## Ttc4 (Tetratricopeptide repeat domain 4) in Rattus norvegicus

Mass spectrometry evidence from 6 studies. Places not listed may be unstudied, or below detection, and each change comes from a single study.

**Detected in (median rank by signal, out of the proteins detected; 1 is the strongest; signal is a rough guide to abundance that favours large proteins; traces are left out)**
- spinal cord | no. 1600 of 7100 (1 study)
- trigeminal ganglion | no. 1600 of 4800 (1 study)
- heart primordium | no. 3900 of 7200 (1 study)
- primitive heart tube | no. 3900 of 7100 (1 study)
- INS-1E cells | no. 5600 of 10000 (1 study)
- kidney | no. 5100 of 7600 (2 studies, 4900 to 5300)

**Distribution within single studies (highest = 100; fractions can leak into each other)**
- fractions of INS-1E cells: cytoplasm 100, whole 33, nucleus 4, membranes 4

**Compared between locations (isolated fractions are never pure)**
- cytoplasm vs total lysate [Rattus norvegicus INS-1E cells]: 2.4x higher (n=3)
- membrane fraction vs total lysate [Rattus norvegicus INS-1E cells]: 11x lower (n=3)